Aldehyde dehydrogenase, cytosolic 1 (Aldh1a7) in Mus musculus

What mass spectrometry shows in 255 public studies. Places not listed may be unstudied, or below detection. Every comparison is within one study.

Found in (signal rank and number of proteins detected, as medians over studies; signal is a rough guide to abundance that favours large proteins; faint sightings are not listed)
* granulosa cells	rank 44 of 3200 (1 study)
* hepatocytes	rank 100 of 3300 (5 studies, 81 to 870)
* skin fibroblasts	rank 180 of 5400 (1 study)
* gonadal white adipose tissue	rank 93 of 1000 (1 study)
* alveolar type 2 cells	rank 210 of 3700 (1 study)
* bronchoalveolar lavage fluid	rank 110 of 1100 (3 studies, 10 to 540)
* gonadal adipose tissue	rank 280 of 6400 (1 study)
* subcutaneous white adipose tissue	rank 280 of 5900 (2 studies, 220 to 340)
* reticulocytes	rank 160 of 2000 (1 study)
* pancreas	rank 290 of 4800 (4 studies, 220 to 380)
* visceral adipose tissue	rank 400 of 6300 (2 studies, 200 to 590)
* subcutaneous adipose tissue	rank 410 of 6200 (2 studies, 170 to 640)
* liver	rank 350 of 4200 (90 studies, middle half 220 to 500)
* calvarial osteoblasts	rank 390 of 4800 (1 study)
* epididymal white adipose tissue	rank 420 of 4600 (4 studies, 110 to 530)
* sublingual gland	rank 440 of 3900 (1 study)
* gonadal white adipocytes	rank 680 of 7600 (1 study)
* adipose tissue	rank 670 of 6500 (1 study)
* brown adipose tissue	rank 480 of 3300 (9 studies, middle half 460 to 840)
* stomach	rank 750 of 7700 (3 studies, 740 to 2100)
* lens fiber cells	rank 450 of 2300 (1 study)
* lung	rank 680 of 5000 (21 studies, middle half 450 to 1100)
* submandibular gland	rank 710 of 3900 (1 study)
* testis	rank 860 of 5500 (8 studies, middle half 510 to 1500)
* jejunum	rank 920 of 5400 (3 studies, 560 to 2600)
* small intestine	rank 1000 of 5200 (3 studies, 390 to 2700)
* colon	rank 1500 of 8800 (3 studies, 1300 to 2800)
* hepatoma cells	rank 1500 of 8600 (1 study)
* ovary	rank 1400 of 7900 (1 study)
* type II pneumocytes	rank 680 of 1600 (1 study)
* large intestine	rank 1500 of 7300 (1 study)
* trachea	rank 650 of 1300 (1 study)
* pancreatic cancer organoids	rank 1300 of 5100 (1 study)
* peripheral nerve	rank 1200 of 2900 (1 study)
* spleen	rank 2000 of 8100 (7 studies, 860 to 4700)
* sciatic nerve	rank 1600 of 5500 (6 studies, 390 to 4700)
* proximal colon	rank 1800 of 5900 (1 study)
* ileum	rank 1900 of 6100 (1 study)
* colon (Mus musculus with Citrobacter rodentium)	rank 1700 of 4700 (1 study)
* neural retina	rank 1900 of 6200 (2 studies, 590 to 3300)
* prostate	rank 1400 of 3100 (2 studies, 1300 to 1400)
* bone marrow	rank 2200 of 7600 (2 studies, 1200 to 3200)
* distal colon	rank 2000 of 6000 (1 study)
* tendon	rank 1400 of 3000 (2 studies, 1000 to 1800)
* aorta	rank 1700 of 4200 (2 studies, 370 to 3100)
* sperm	rank 1700 of 4200 (3 studies, 830 to 1800)
* 3T3-L1 adipocytes	rank 1300 of 2200 (1 study)
* Hepa 1-6 cells	rank 2400 of 7800 (1 study)
* extensor digitorum longus muscle	rank 1100 of 1600 (1 study)
* intestine	rank 2500 of 7600 (3 studies, 870 to 3700)
* pancreatic ductal adenocarcinoma xenograft (Homo sapiens with Mus musculus)	rank 1500 of 2800 (1 study)
* cecum	rank 1900 of 4200 (1 study)
* embryonic fibroblasts	rank 2500 of 6700 (5 studies, 800 to 4100)
* kidney	rank 2400 of 5800 (17 studies, middle half 1800 to 3000)
* pelvis	rank 2500 of 6100 (1 study)
* lung tumor	rank 2300 of 5000 (2 studies, 1600 to 3100)
* thoracic aorta	rank 2900 of 7900 (1 study)
* femur	rank 2700 of 6200 (1 study)
* striatum	rank 3200 of 8300 (2 studies, 680 to 5700)
* intestinal organoids	rank 2400 of 4600 (3 studies, 510 to 2700)
* heart left ventricle	rank 2600 of 5100 (1 study)
* retina	rank 2800 of 6100 (5 studies, 910 to 3800)
* heart	rank 2700 of 5500 (2 studies, 2100 to 3300)
* forearm bone	rank 3000 of 6400 (1 study)
* reprogrammed hepatocytes	rank 2400 of 3800 (1 study)
* calvaria	rank 2600 of 4600 (1 study)
* podocytes	rank 3300 of 7400 (1 study)
* mammary xenograft tumor (Homo sapiens with Mus musculus)	rank 3500 of 8100 (1 study)
* B cells	rank 2300 of 3400 (1 study)
* gastric epithelial cells	rank 2700 of 4400 (1 study)
* brain	rank 3300 of 6700 (4 studies, 2500 to 4700)
* round spermatids	rank 3000 of 5200 (1 study)
* intestinal epithelial cells	rank 3600 of 7300 (1 study)
* pancreatic epithelial cells	rank 3100 of 5400 (1 study)
* astrocytes	rank 3500 of 6800 (2 studies, 2900 to 4000)
* pancreatic islets	rank 3100 of 5500 (1 study)
* T cells	rank 2700 of 4000 (1 study)
* neural progenitor cells	rank 3600 of 6300 (1 study)
* colon epithelial cells	rank 3900 of 7300 (2 studies, 3200 to 4600)
* cortical neurons	rank 3200 of 4700 (1 study)
* kidney tubules	rank 4200 of 6600 (1 study)
* tenocytes	rank 4300 of 6200 (1 study)
* CD4+ T cells	rank 4900 of 7100 (1 study)
* hippocampal neurons	rank 5500 of 8000 (1 study)

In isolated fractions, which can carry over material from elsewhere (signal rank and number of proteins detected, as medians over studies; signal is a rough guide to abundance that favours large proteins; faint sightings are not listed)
* liver, post-nuclear supernatant	rank 220 of 3800 (1 study)
* liver, cytoplasm	rank 370 of 6600 (1 study)
* liver, extracellular vesicles	rank 180 of 1400 (1 study)
* liver, membranes	rank 290 of 3500 (1 study)
* gonadal white adipocytes, culture medium	rank 560 of 6900 (1 study)
* striatum, synaptosomes	rank 650 of 7800 (1 study)
* lung, extracellular vesicles	rank 450 of 3600 (1 study)
* Melan-A cells, extracellular vesicles	rank 230 of 830 (1 study)
* lung, nuclear extract	rank 800 of 7400 (1 study)
* liver, nuclear extract	rank 770 of 6500 (1 study)
* hepatocytes, culture medium	rank 370 of 1400 (1 study)
* lung, soluble fraction	rank 450 of 1900 (1 study)
* primary hepatocytes, culture medium	rank 560 of 2900 (1 study)
* lung, insoluble fraction	rank 520 of 2000 (1 study)
* SCLC cells, extracellular vesicles	rank 650 of 2300 (1 study)
* gastrocnemius muscle, soluble fraction	rank 900 of 4300 (1 study)
* liver, mitochondria	rank 800 of 2700 (1 study)

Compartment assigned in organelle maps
* cytoplasm	liver

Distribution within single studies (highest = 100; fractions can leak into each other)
* liver mitochondria 100, kidney mitochondria 3, brown adipose tissue mitochondria 1, heart mitochondria 1
* liver 100, kidney 24, brain 16
* cerebellum 100, hippocampus 46, cerebral cortex 30
* liver 100, kidney 17, brain 14
* subcutaneous white adipose tissue 100, gonadal adipose tissue 82, liver 75, lung 36, down to brain 3

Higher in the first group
* trametinib plus nintedanib (3 days) vs untreated [secreted proteins in concentrated culture supernatant of mouse 9091 pancreatic cancer cells]: 3.7x (n=3)
* trametinib plus nintedanib (7 days) vs untreated [secreted proteins in concentrated culture supernatant of mouse 9091 pancreatic cancer cells]: 2.3x (n=3)
* 5 uM corticosterone (24 h) vs medium control [mouse brain endothelial bEnd.3 cells]: 4.9x (n=5)
* 5 days after Trypanosoma brucei brucei infection vs before infection, in control Black mice [blood plasma of C57BL/6 (Black) mice]: 3.7x (n=4)
* 5 days after Trypanosoma brucei brucei infection vs before infection, in haptoglobin-knockout mice [blood plasma of haptoglobin-knockout mice]: 4.4x (n=4)
* germ-free vs conventional microbiota [cecum of adult female C57BL/6J mice]: 2.6x (n=7)
* high-fat diet-induced obesity vs chow-fed control [inguinal white adipose tissue of adult male C57BL/6J mice]: 1.6x (n=5)
* differentiated enterocyte-like state (Wnt inhibition with IWP-2) vs crypt-like state (Wnt stimulation with CHIR99021) [mini-gut organoids grown from mouse Lgr5+ intestinal stem cells in Matrigel]: 13x (n=3)
* differentiated (Wnt inhibition, IWP-2) vs crypt-like (Wnt stimulation, CHIR99021) [mini-gut organoids grown in Matrigel from mouse Lgr5+ intestinal stem cells]: 13x (n=3)
* 30% caloric restriction vs ad libitum feeding, both with vehicle [kidney of adult male C57Bl6 mice]: 2.2x (n=5)
* 4 weeks vs 1 week of age [kidney of C57BL/6J mice]: 1.7x (n=10)
* ischemia-reperfusion injury vs sham, both on control diet [kidney of male mice]: 2.1x (n=3)
* ischemia-reperfusion injury vs sham, both on methionine-deprived diet [kidney of male mice]: 2.1x (n=3)
* Slc6a6 (TauT) knockout vs wild type [Lin-negative leukemia stem cells sorted from spleens of leukemic mice]: 2.1x (n=5)
* 4 weeks vs 1 week of age [liver of C57BL/6J mice]: 30x (n=10)
* hepatocyte-specific Atg7 knockout vs control [cytoplasmic fraction of livers from 3-month-old C57BL/6 mice]: 2.6x
* hepatocyte Atg7 knockout with p62 S351A vs control [cytoplasmic fraction of livers from 3-month-old C57BL/6 mice]: 2.2x
* hepatocyte Atg7 knockout with p62 T352A vs control [cytoplasmic fraction of livers from 3-month-old C57BL/6 mice]: 1.7x
* tirapazamine-resistant subline (kept in 5 µM tirapazamine) vs parental line [mouse MH22a hepatoma cells]: 3.4x (n=3)
* beta-cell Vps41 knockout vs floxed control [pancreatic islets of female mice]: 2.4x (n=3)
* dietary restriction vs ad libitum feeding [small intestinal crypts of young mice]: 5.7x (n=4)
* Mov10l1 conditional knockout vs littermate control [testes of adult mice]: 2.4x (n=5)
* NHWD870 (4 mg/kg, 3 weeks) vs untreated [testis of six-week-old male C57 mice]: 1.5x (n=3)

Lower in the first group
* carbon black (162 µg, day 1) vs vehicle control [bronchoalveolar lavage fluid of mice after intratracheal instillation]: 28x (n=3)
* LPS (48 h) vs unchallenged, wild type mice [bronchoalveolar lavage fluid of mice]: 13x
* LPS (48 h) vs unchallenged, mannose receptor knockout mice [bronchoalveolar lavage fluid of mice]: 12x
* high-fat diet vs normal chow diet [interscapular brown adipose tissue of mice]: 1.5x (n=4)
* 8 weeks high-fat diet vs 8 weeks regular chow [epididymal visceral white adipose tissue of mice]: 3.2x (n=5)
* 4 weeks high-fat diet then 4 weeks chow vs 8 weeks regular chow [epididymal visceral white adipose tissue of mice]: 4.5x (n=5)
* medium from Atg7 knockout adipocytes vs medium from wild type adipocytes, both on high-fat diet [medium conditioned for 24 h by gonadal white adipose tissue adipocytes from high-fat-diet-fed mice]: 2.8x (n=4)
* wild-type Citrobacter rodentium infection vs uninfected [intestinal epithelial cells isolated from the colon of mice]: 2.4x (n=2)
* DEN-induced tumor vs saline-treated liver [mitochondria isolated from liver of adult C3H/HeJ mice]: 2.1x (n=8)
* DEN-induced tumor vs nontumor tissue of DEN-treated mice [mitochondria isolated from liver of adult C3H/HeJ mice]: 1.8x (n=9)
* Apc/Smad4 intestinal cancer cachexia vs wild-type littermates, males [liver of C57BL/6N-background mice]: 1.4x (n=2)
* SEKI melanoma xenograft cachexia vs tumour-free controls, females [liver of BALB/c nude mice]: 1.4x (n=2)
* MYC-driven hepatocellular carcinoma (MYC on) vs normal liver (MYC off) [liver of LAP-tTA/tetO-MYC mice]: 3.2x (n=9)
* hepatocyte Tsc1 knockout vs wild type [livers of adult female mice after 24 h fasting]: 1.4x (n=4)
* p62 T352A knock-in vs p62 wild type, both with hepatocyte Atg7 knockout [cytoplasmic fraction of livers from 3-month-old C57BL/6 mice]: 1.6x
* long-acting glucagon analogue vs vehicle, chow diet [liver of mice]: 2.1x (n=4)
* long-acting glucagon analogue vs vehicle, wild type on high-fat diet [liver of mice]: 1.6x (n=4)
* bleomycin (21 days) vs PBS, in wild type [lung of adult C57BL/6J mice]: 1.6x (n=3)
* Maea conditional knockout (Vav1-Cre) vs wild type [sorted blood reticulocytes of mice]: 1.4x (n=2)
* 14-week-old vs 4-week-old females [sciatic nerve of C57BL/6J mice]: 2x (n=3)
* spared nerve injury vs sham surgery, 14 days after [sciatic nerve of 4-week-old male mice]: 1.6x (n=6)
* imiquimod with vehicle gel vs vehicle gel only [back skin of adult mice]: 1.8x (n=6)
* 4 weeks vs 1 week of age [spleen of C57BL/6J mice]: 1.6x (n=10)
* 8 weeks vs 4 weeks of age [spleen of C57BL/6J mice]: 2x (n=10)

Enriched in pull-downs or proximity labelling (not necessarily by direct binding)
* probe 3ga-labelled enrichment vs no-probe control [streptavidin enrichments from pieces of mouse liver incubated with clickable probes]: 2.1x (n=6)
* probe 3ha-labelled enrichment vs no-probe control [streptavidin enrichments from pieces of mouse liver incubated with clickable probes]: 3.1x (n=6)

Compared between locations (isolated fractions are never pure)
* kidney vs liver [Mus musculus mitochondria]: 20x lower (n=5)
* kidney vs liver, ZT4 [Mus musculus nuclear extract]: 12x lower (n=3)
* kidney vs liver, ZT7 [Mus musculus nuclear extract]: 15x lower (n=3)
* kidney vs liver, ZT10 [Mus musculus nuclear extract]: 17x lower (n=3)
* Lgr5-high cells vs Lgr5-low cells [Mus musculus]: 4.3x lower (n=12)
* liver vs heart [Mus musculus mitochondria]: 320x higher (n=5)
* liver vs brain [Mus musculus]: 6.3x higher (n=2)
* liver vs brain [Mus musculus]: 7x higher (n=2)
* lung vs liver, ZT10 [Mus musculus nuclear extract]: 4.4x lower (n=3)
* tendon vs central muscle [soleus muscle of mice, dissected into parts]: quantified only in tendon (n=4)
* tendon vs muscle-tendon junction [soleus muscle of mice, dissected into parts]: quantified only in tendon (n=4)

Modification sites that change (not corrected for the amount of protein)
* S2 phosphorylation (O35945): chronic insulin vs untreated, both insulin-stimulated [mouse 3T3-L1 adipocytes differentiated in culture]: 1.7x lower (n=4)
* S2 phosphorylation (O35945): TNF vs untreated, both insulin-stimulated [mouse 3T3-L1 adipocytes differentiated in culture]: 1.7x lower (n=4)
* S3 phosphorylation (O35945): chronic insulin vs untreated, both insulin-stimulated [mouse 3T3-L1 adipocytes differentiated in culture]: 1.5x lower (n=4)
* S3 phosphorylation (O35945): TNF vs untreated, both insulin-stimulated [mouse 3T3-L1 adipocytes differentiated in culture]: 1.7x lower (n=4)